**Rattus norvegicus Ift80 (Intraflagellar transport protein 80 homolog) [Q66HB3]**

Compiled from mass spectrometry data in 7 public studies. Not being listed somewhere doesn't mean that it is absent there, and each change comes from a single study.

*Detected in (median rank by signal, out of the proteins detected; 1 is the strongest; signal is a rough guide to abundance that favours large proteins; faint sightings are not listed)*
  skeletal muscle  no. 190 of 1700 (1 study)
  spleen  no. 1000 of 2600 (1 study)
  lung  no. 1500 of 2700 (1 study)
  kidney  no. 2300 of 5100 (2 studies, 550 to 4000)
  testis  no. 2000 of 2900 (3 studies, 1500 to 2300)
  INS-1E cells  no. 5500 of 10000 (1 study)
  neurointermediate lobe of pituitary  no. 5100 of 7800 (1 study)
  heart primordium  no. 5000 of 7200 (1 study)

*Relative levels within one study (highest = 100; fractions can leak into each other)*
  heart 100, skeletal muscle 55, liver 21, brain 17, down to lung 2

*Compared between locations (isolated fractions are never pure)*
  Rattus norvegicus | kidney vs lung | 9.1-fold higher (n=8, technical repeats)